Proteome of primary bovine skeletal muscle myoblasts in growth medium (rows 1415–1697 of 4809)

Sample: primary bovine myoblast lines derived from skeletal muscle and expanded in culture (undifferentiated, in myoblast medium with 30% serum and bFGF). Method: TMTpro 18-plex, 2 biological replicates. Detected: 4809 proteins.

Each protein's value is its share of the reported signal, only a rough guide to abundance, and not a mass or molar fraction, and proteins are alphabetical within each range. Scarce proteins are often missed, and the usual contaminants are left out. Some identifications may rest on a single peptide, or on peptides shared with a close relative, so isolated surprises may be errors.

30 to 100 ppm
Symbol,Description
A0A3Q1LL35,Uncharacterized protein
A0A3Q1LN23,Calsequestrin
A0A3Q1LNU8,Extended synaptotagmin 2
A0A3Q1LP49,Oxysterol-binding protein
A0A3Q1LV73,AHNAK nucleoprotein 2
A0A3Q1M115,Uncharacterized protein
A0A3Q1M177,LUC7 like
A0A3Q1M952,AP-1 complex subunit gamma
A0A3Q1MH54,Caseinolytic mitochondrial matrix peptidase chaperone subunit
A0A3Q1MM38,Nefa_Nip30_N domain-containing protein
A0A3Q1N329,Peptide-methionine (R)-S-oxide reductase
A0A3Q1N855,Cysteinyl-tRNA synthetase
A0A3Q1NCR8,Mitochondrial carrier 1
A0A3Q1NGM6,"Alpha-1,3-glucosyltransferase"
AAMP,Angio-associated migratory cell protein
ABCB7,ATP binding cassette subfamily B member 7
ABCF1,ATP binding cassette subfamily F member 1
ACAT2,Acetyl-CoA acetyltransferase 2
ACBD3,Acyl-CoA binding domain containing 3
ACP2,Lysosomal acid phosphatase
ACSL3,Acyl-CoA synthetase long chain family member 3
ACTR10,Actin-related protein 10
AGK,AGK protein
AGPAT3,1-acylglycerol-3-phosphate O-acyltransferase 3
ALDH1A3,Aldehyde dehydrogenase 1 family member A3
ALG9,Mannosyltransferase
ALYREF,THO complex subunit 4
ANXA11,Annexin A11
ANXA3,Annexin A3
AOX1,Aldehyde oxidase 1
AP2A2,AP-2 complex subunit alpha-2
ASNS,Asparagine synthetase [glutamine-hydrolyzing]
ATP5MF,"ATP synthase F(0) complex subunit f, mitochondrial"
ATP5PB,"ATP synthase peripheral stalk subunit b, mitochondrial"
ATP6V1E1,V-type proton ATPase subunit E 1
BCNT2,Craniofacial development protein 2
BMS1,BMS1 ribosome biogenesis factor
BPHL,Biphenyl hydrolase like
BRI3BP,BRI3 binding protein
C11H9orf78,Chromosome 11 C9orf78 homolog
CALM,Calmodulin
CAPZA2,F-actin-capping protein subunit alpha-2
CAV2,Caveolin-2
CBFB,Core-binding factor subunit beta
CCDC124,Coiled-coil domain-containing protein 124
CCDC25,Coiled-coil domain-containing protein 25
CCDC47,PAT complex subunit CCDC47
CDH1,Cadherin-1
CDH13,Cadherin-13
CDH2,Cadherin-2
CDKN2A,Cyclin dependent kinase inhibitor 2A
CERS5,Ceramide synthase 5
CETN2,Centrin-2
CFAP20,Cilia- and flagella-associated protein 20
CHD4,Chromodomain helicase DNA binding protein 4
CHID1,Chitinase domain-containing protein 1
CHMP2B,Charged multivesicular body protein 2b
CKAP5,Cytoskeleton associated protein 5
CMAS,N-acylneuraminate cytidylyltransferase
CMBL,Carboxymethylenebutenolidase homolog
CMSS1,Cms1 ribosomal small subunit homolog
COL3A1,Collagen alpha-1(III) chain
COMT,Catechol O-methyltransferase
COX15,Heme A synthase COX15
CPSF6,Cleavage and polyadenylation specificity factor subunit 6
CPSF7,Cleavage and polyadenylation specific factor 7
CSTF3,CSTF3 protein
CTPS2,CTP synthase 2
CTSC,Dipeptidyl peptidase 1
CTSL,Procathepsin L
CUL1,Cullin 1
CUL2,Cullin 2
CYP3A74,Cytochrome P450 3A
DAZAP1,DAZ associated protein 1
DBNL,Drebrin-like protein
DDB1,DNA damage-binding protein 1
DDX23,DDX23 protein
DDX6,DEAD-box helicase 6
DENR,Density-regulated protein
DHX15,DEAH-box helicase 15
DKC1,DKC1 protein
DNAJB1,DnaJ homolog subfamily B member 1
DNAJC2,DnaJ homolog subfamily C member 2
DRG1,Developmentally-regulated GTP-binding protein 1
DUT,dUTPase domain-containing protein
E1BAA6,Histone domain-containing protein
E1BAI0,"RAB23, member RAS oncogene family"
EIF2A,Eukaryotic translation initiation factor 2A
EIF2AK2,Eukaryotic translation initiation factor 2-alpha kinase 2
EIF4H,Eukaryotic translation initiation factor 4H
ELMOD2,ELMO domain-containing protein 2
EMC1,ER membrane protein complex subunit 1
ENAH,ENAH actin regulator
EPDR1,Mammalian ependymin-related protein 1
ESD,S-formylglutathione hydrolase
F11,Coagulation factor XI
F1MIW9,YTH domain containing 1
F6QQR5,Makorin ring finger protein 2
FAM114A1,Protein FAM114A2
FAM162A,Protein FAM162A
FAM210A,Protein FAM210A
FAP,Prolyl endopeptidase FAP
FKBP7,Peptidylprolyl isomerase
G5E513,Ig mu chain C region
G6PD,Glucose-6-phosphate 1-dehydrogenase
GALNT1,Polypeptide N-acetylgalactosaminyltransferase 1
GATD3,Glutamine amidotransferase class 1 domain containing 3
GCDH,"Glutaryl-CoA dehydrogenase, mitochondrial"
GET4,Golgi to ER traffic protein 4 homolog
GIT1,GIT ArfGAP 1
GLOD4,GLOD4 protein
GNA11,Guanine nucleotide-binding protein subunit alpha-11
GNA13,G protein subunit alpha 13
GNPDA1,Glucosamine-6-phosphate deaminase 1
GOLIM4,Golgi integral membrane protein 4
GPR108,Protein GPR108
GPX4,Phospholipid hydroperoxide glutathione peroxidase
GSS,Glutathione synthetase
GTPBP4,Nucleolar GTP-binding protein 1
H1-0,Histone H1.0
H1-1,Histone H1.1
HAGH,"Hydroxyacylglutathione hydrolase, mitochondrial"
HDAC1,Histone deacetylase 1
HDGFL2,PWWP domain-containing protein
HK2,Hexokinase 2
HMGCS1,3-hydroxy-3-methylglutaryl coenzyme A synthase
HSD17B12,LOC789567 protein
HSDL2,Hydroxysteroid dehydrogenase-like protein 2
HSPA1L,Heat shock 70 kDa protein 1-like
HTATSF1,17S U2 SnRNP complex component HTATSF1
HTRA1,Serine protease HTRA1
IDH2,"Isocitrate dehydrogenase [NADP], mitochondrial"
IER3IP1,Immediate early response 3-interacting protein 1
IFI16,Uncharacterized protein
IST1,IST1 homolog
JPH3,Junctophilin
KARS1,Lysine--tRNA ligase
KGD4,Alpha-ketoglutarate dehydrogenase component 4
KRR1,KRR1 small subunit processome component homolog
LAMA5,Laminin subunit alpha 5
LARP7,La ribonucleoprotein domain family member 7
LCMT1,Leucine carboxyl methyltransferase 1
LEMD2,LEM domain containing 2
LIMA1,LIM domain and actin binding 1
LRRC40,Leucine rich repeat containing 40
LRRC47,Leucine rich repeat containing 47
LSM2,U6 snRNA-associated Sm-like protein LSm2
LYAR,Ly1 antibody reactive
LYPLA1,Acyl-protein thioesterase 1
MAGED2,MAGE family member D2
MAN1A1,"alpha-1,2-Mannosidase"
MANBAL,Mannosidase beta like
MAP4K4,Mitogen-activated protein kinase kinase kinase kinase 4
MAP7D1,MAP7 domain containing 1
MAPK1,Mitogen-activated protein kinase 1
MAPKAPK3,MAP kinase-activated protein kinase 3
MAPRE1,Microtubule-associated protein RP/EB family member 1
MAPRE2,Microtubule-associated protein RP/EB family member 2
MBD2,Methyl-CpG binding domain protein 2
MBNL1,Muscleblind like splicing regulator 1
MEAK7,"MTOR associated protein, eak-7 homolog"
MIX23,Protein MIX23
MOV10,Putative helicase MOV-10
MRPL10,Large ribosomal subunit protein uL10m
MRPL11,Large ribosomal subunit protein uL11m
MRPL13,Large ribosomal subunit protein uL13m
MRPL33,Large ribosomal subunit protein bL33m
MRPL37,Large ribosomal subunit protein mL37
MRPL45,Large ribosomal subunit protein mL45
MRPL58,Large ribosomal subunit protein mL62
MRPS14,Small ribosomal subunit protein uS14m
MRPS35,Small ribosomal subunit protein mS35
MRPS6,Small ribosomal subunit protein bS6m
MTA2,Metastasis associated 1 family member 2
MTIF2,"Translation initiation factor IF-2, mitochondrial"
MYL2,"Myosin regulatory light chain 2, ventricular/cardiac muscle isoform"
NAGK,N-acetyl-D-glucosamine kinase
NCAM1,Neural cell adhesion molecule 1
NCAPG,Non-SMC condensin I complex subunit G
NCBP3,Nuclear cap binding subunit 3
NDRG1,Protein NDRG1
NDRG3,Protein NDRG3
NDUFS8,"NADH dehydrogenase [ubiquinone] iron-sulfur protein 8, mitochondrial"
NDUFV3,"NADH dehydrogenase [ubiquinone] flavoprotein 3, mitochondrial"
NPLOC4,"NPL4 homolog, ubiquitin recognition factor"
NT5C2,Cytosolic purine 5'-nucleotidase
NTN4,NTN4 protein
NUP93,Nuclear pore complex protein Nup93
OPA1,OPA1 mitochondrial dynamin like GTPase
OSBP,Oxysterol-binding protein
P3H1,LOC539976 protein
PAAF1,Proteasomal ATPase-associated factor 1
PAK1IP1,p21-activated protein kinase-interacting protein 1
PBK,PBK protein
PCMT1,Protein-L-isoaspartate O-methyltransferase
PDCD11,Protein RRP5 homolog
PDGFRB,Platelet-derived growth factor receptor beta
PEDS1,Plasmanylethanolamine desaturase 1
PES1,Pescadillo homolog
PGM3,Phosphoacetylglucosamine mutase
PIN4,Peptidyl-prolyl cis-trans isomerase NIMA-interacting 4
PLIN2,Perilipin-2
PLIN3,Perilipin
PLSCR2,Phospholipid scramblase 2
POGLUT1,Protein O-glucosyltransferase 1
POLRMT,DNA-directed RNA polymerase
PPIE,Peptidyl-prolyl cis-trans isomerase E
PPM1G,Protein phosphatase 1G
PPP2R5D,Serine/threonine-protein phosphatase 2A 56 kDa regulatory subunit
PPP5C,Serine/threonine-protein phosphatase
PRKAR2A,cAMP-dependent protein kinase type II-alpha regulatory subunit
PRPF40A,Pre-mRNA processing factor 40 homolog A
PSMB3,Proteasome subunit beta type-3
PSMC6,26S proteasome regulatory subunit 10B
PSMD5,26S proteasome non-ATPase regulatory subunit 5
PTGR3,Prostaglandin reductase-3
PUF60,Poly(U)-binding-splicing factor PUF60
PYCR1,"Pyrroline-5-carboxylate reductase 1, mitochondrial"
Q58CU6,Uncharacterized protein C1orf198 homolog
RAD23B,UV excision repair protein RAD23 homolog B
RASAL2,RAS protein activator like 2
RBM39,RNA binding motif protein 39
RBM4,RNA-binding protein 4
REXO2,"Oligoribonuclease, mitochondrial"
RHOC,Rho-related GTP-binding protein RhoC
RILPL1,RILP-like protein 1
RINT1,RAD50 interactor 1
RPS21,Small ribosomal subunit protein eS21
SCAF11,SR-related CTD associated factor 11
SDC2,Syndecan-2
SEC11C,Signal peptidase complex catalytic subunit SEC11
SEC23A,Protein transport protein SEC23
SEC23B,Protein transport protein Sec23B
SEC63,"SEC63 homolog, protein translocation regulator"
SELENOF,Selenoprotein F
SERINC1,Serine incorporator 1
SERPINB5,Serpin family B member 5
SF3B1,Splicing factor 3b subunit 1
SF3B3,Splicing factor 3B subunit 3
SF3B4,Splicing factor 3b subunit 4
SIL1,Nucleotide exchange factor SIL1
SIRT2,NAD-dependent protein deacetylase
SLC25A10,Mitochondrial dicarboxylate carrier
SLC25A4,ADP/ATP translocase 1
SLIRP,"SRA stem-loop-interacting RNA-binding protein, mitochondrial"
SLTM,SAFB like transcription modulator
SMC2,Structural maintenance of chromosomes protein
SNRNP40,U5 small nuclear ribonucleoprotein 40 kDa protein
SNW1,SNW domain-containing protein 1
SON,SON DNA binding protein
SQOR,Pyr_redox_2 domain-containing protein
SUGT1,Protein SGT1 homolog
SUN2,Sad1 and UNC84 domain containing 2
SVBP,Small vasohibin-binding protein
SYNPO2L,Synaptopodin 2 like
TAF15,TATA-box binding protein associated factor 15
TCEB2,"Transcription elongation factor B (SIII), polypeptide 2 (18kDa, elongin B)"
THBS1,Thrombospondin-1
TIMM50,Mitochondrial import inner membrane translocase subunit TIM50
TMED3,Transmembrane p24 trafficking protein 3
TMED4,Transmembrane p24 trafficking protein 4
TMEM65,Transmembrane protein 65
TMOD3,Tropomodulin 3
TMX2,Thioredoxin-related transmembrane protein 2
TNNT1,"Troponin T, slow skeletal muscle"
Tnnt3,"Troponin T, fast skeletal muscle"
TOMM40,Mitochondrial import receptor subunit TOM40 homolog
TPM3,Tropomyosin alpha-3 chain
TRAPPC11,Trafficking protein particle complex subunit 11
TRMU,tRNA 5-methylaminomethyl-2-thiouridylate methyltransferase
TSFM,"Elongation factor Ts, mitochondrial"
TTC9,Tetratricopeptide repeat domain 9
UCHL5,Ubiquitin carboxyl-terminal hydrolase isozyme L5
UFD1,Ubiquitin recognition factor in ER associated degradation 1
VAT1,Vesicle amine transport 1
VPS35L,Chromosome 16 open reading frame 62 ortholog
VPS36,Vacuolar protein-sorting-associated protein 36
VWA5A,von Willebrand factor A domain containing 5A
WDR82,WDR82P1 protein
XDH,Xanthine dehydrogenase/oxidase
XRCC5,X-ray repair cross complementing 5
YIPF5,Protein YIPF5
ZC3H15,Zinc finger CCCH domain-containing protein 15